**HLR1, Protein HLR1, Saccharomyces cerevisiae**

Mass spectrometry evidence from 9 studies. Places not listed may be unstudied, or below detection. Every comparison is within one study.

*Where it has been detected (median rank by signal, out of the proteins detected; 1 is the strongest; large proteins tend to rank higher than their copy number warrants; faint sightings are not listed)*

cultured cells [#2800 of 4100 (1 study)]

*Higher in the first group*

42 °C for 60 min vs 25 °C, Hsf1-depleted Msn2/4-deleted cells, in Saccharomyces cerevisiae cells: quantified only in Mutant pellet 42C (n=3)

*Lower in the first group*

Zeocin vs untreated, in wild-type cells, in chromatin fraction of alpha-factor G1-arrested Saccharomyces cerevisiae cells: 1.3× (n=3)
rrp6 deletion vs wild type, both naive, in Saccharomyces cerevisiae BY4741 rrp6 deletion cells vs Saccharomyces cerevisiae BY4741 wild-type cells: 1.5× (n=4)
2 h glycerol at 37°C vs glucose, wild type, in Saccharomyces cerevisiae BY4741 cells: 3× (n=4)

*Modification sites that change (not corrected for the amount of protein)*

S129 phosphorylation (Q04429): nitrogen starvation vs exponential growth, wild type, in Saccharomyces cerevisiae wild-type cells grown in synthetic dextrose complete medium: 1.7× lower (n=6)
S193 and/or S196 phosphorylation (Q04429): nitrogen starvation vs exponential growth, wild type, in Saccharomyces cerevisiae wild-type cells grown in synthetic dextrose complete medium: 1.9× lower (n=6)
S196 phosphorylation (Q04429): rapamycin for 1 h vs untreated, in npr1 deletion cells, in Saccharomyces cerevisiae cells grown in synthetic dextrose complete medium: 2.1× lower (n=3)
S232 phosphorylation (Q04429): nitrogen starvation vs exponential growth, wild type, in Saccharomyces cerevisiae wild-type cells grown in synthetic dextrose complete medium: 6.7× lower (n=6)
S235 phosphorylation (Q04429): nitrogen starvation vs exponential growth, wild type, in Saccharomyces cerevisiae wild-type cells grown in synthetic dextrose complete medium: 2.8× lower (n=6)
S239 phosphorylation (Q04429): nitrogen starvation vs exponential growth, wild type, in Saccharomyces cerevisiae wild-type cells grown in synthetic dextrose complete medium: 4.1× lower (n=6)
S241 phosphorylation (Q04429): rapamycin for 1 h vs untreated, in npr1 deletion cells, in Saccharomyces cerevisiae cells grown in synthetic dextrose complete medium: 4.9× lower (n=3)
S241 phosphorylation (Q04429): nitrogen starvation vs exponential growth, wild type, in Saccharomyces cerevisiae wild-type cells grown in synthetic dextrose complete medium: 5.4× lower (n=6)
S246 phosphorylation (Q04429): rapamycin for 1 h vs untreated, in npr1 deletion cells, in Saccharomyces cerevisiae cells grown in synthetic dextrose complete medium: 2× lower (n=3)
S246 phosphorylation (Q04429): nitrogen starvation vs exponential growth, wild type, in Saccharomyces cerevisiae wild-type cells grown in synthetic dextrose complete medium: 4.2× lower (n=6)
S295 phosphorylation (Q04429): rapamycin for 1 h vs untreated, in npr1 deletion cells, in Saccharomyces cerevisiae cells grown in synthetic dextrose complete medium: 1.9× lower (n=3)
S295 and/or S299 and/or S300 phosphorylation (Q04429): starvation vs exponential growth, in Saccharomyces cerevisiae BY4741 cells: quantified only in Exponential (n=2)
S298 phosphorylation (Q04429): nitrogen starvation vs exponential growth, wild type, in Saccharomyces cerevisiae wild-type cells grown in synthetic dextrose complete medium: 7.3× lower (n=6)
S299 phosphorylation (Q04429): rapamycin for 1 h vs untreated, in npr1 deletion cells, in Saccharomyces cerevisiae cells grown in synthetic dextrose complete medium: 2.2× lower (n=3)
S300 phosphorylation (Q04429): rapamycin for 1 h vs untreated, in npr1 deletion cells, in Saccharomyces cerevisiae cells grown in synthetic dextrose complete medium: 2.2× lower (n=3)
S375 phosphorylation (Q04429): rim15 deletion vs wild type, both treated with rapamycin for 1 h, in Saccharomyces cerevisiae cells grown in synthetic dextrose complete medium: 5.3× lower (n=3)
S375 phosphorylation (Q04429): rapamycin for 1 h vs untreated, in npr1 deletion cells, in Saccharomyces cerevisiae cells grown in synthetic dextrose complete medium: 1.8× lower (n=3)
S375 phosphorylation (Q04429): nitrogen starvation vs exponential growth, wild type, in Saccharomyces cerevisiae wild-type cells grown in synthetic dextrose complete medium: 1.7× lower (n=6)
S375 and/or S378 phosphorylation (Q04429): 8 days of starvation vs exponential growth, both untreated, in Saccharomyces cerevisiae cells grown in SD medium: quantified only in exponential untreated (n=3)
S375 and/or S378 phosphorylation (Q04429): starvation vs exponential growth, in Saccharomyces cerevisiae BY4741 cells: quantified only in Exponential (n=2)
S378 phosphorylation (Q04429): rim15 deletion vs wild type, both treated with rapamycin for 1 h, in Saccharomyces cerevisiae cells grown in synthetic dextrose complete medium: 5.3× lower (n=3)
S378 phosphorylation (Q04429): rapamycin for 1 h vs untreated, in npr1 deletion cells, in Saccharomyces cerevisiae cells grown in synthetic dextrose complete medium: 2× lower (n=3)
S378 phosphorylation (Q04429): nitrogen starvation vs exponential growth, wild type, in Saccharomyces cerevisiae wild-type cells grown in synthetic dextrose complete medium: 1.9× lower (n=6)
S387 phosphorylation (Q04429): nitrogen starvation vs exponential growth, wild type, in Saccharomyces cerevisiae wild-type cells grown in synthetic dextrose complete medium: 4.8× lower (n=6)
S43 phosphorylation (Q04429): rapamycin for 1 h vs untreated, in npr1 deletion cells, in Saccharomyces cerevisiae cells grown in synthetic dextrose complete medium: 2.1× lower (n=3)
S43 phosphorylation (Q04429): nitrogen starvation vs exponential growth, wild type, in Saccharomyces cerevisiae wild-type cells grown in synthetic dextrose complete medium: 2.6× lower (n=6)
S53 phosphorylation (Q04429): rapamycin for 1 h vs untreated, in npr1 deletion cells, in Saccharomyces cerevisiae cells grown in synthetic dextrose complete medium: 1.9× lower (n=3)
S53 phosphorylation (Q04429): nitrogen starvation vs exponential growth, wild type, in Saccharomyces cerevisiae wild-type cells grown in synthetic dextrose complete medium: 2.1× lower (n=6)
S85 phosphorylation (Q04429): nitrogen starvation vs exponential growth, wild type, in Saccharomyces cerevisiae wild-type cells grown in synthetic dextrose complete medium: 1.7× lower (n=6)
S94 phosphorylation (Q04429): rapamycin for 1 h vs untreated, in npr1 deletion cells, in Saccharomyces cerevisiae cells grown in synthetic dextrose complete medium: 1.8× lower (n=3)
S98 phosphorylation (Q04429): rapamycin for 1 h vs untreated, in npr1 deletion cells, in Saccharomyces cerevisiae cells grown in synthetic dextrose complete medium: 1.9× lower (n=3)
T17 phosphorylation (Q04429): rapamycin for 1 h vs untreated, in npr1 deletion cells, in Saccharomyces cerevisiae cells grown in synthetic dextrose complete medium: 2.3× lower (n=3)
T17 phosphorylation (Q04429): nocodazole mitotic arrest (90 min) vs early S-phase (30 min) after release from G1, in W303 Saccharomyces cerevisiae cells synchronized in G1 with alpha factor and released: 1.5× lower (n=3)
T17 phosphorylation (Q04429): nitrogen starvation vs exponential growth, wild type, in Saccharomyces cerevisiae wild-type cells grown in synthetic dextrose complete medium: 2.6× lower (n=6)
T243 phosphorylation (Q04429): nitrogen starvation vs exponential growth, wild type, in Saccharomyces cerevisiae wild-type cells grown in synthetic dextrose complete medium: 5.3× lower (n=6)
T59 phosphorylation (Q04429): nitrogen starvation vs exponential growth, wild type, in Saccharomyces cerevisiae wild-type cells grown in synthetic dextrose complete medium: 2.7× lower (n=6)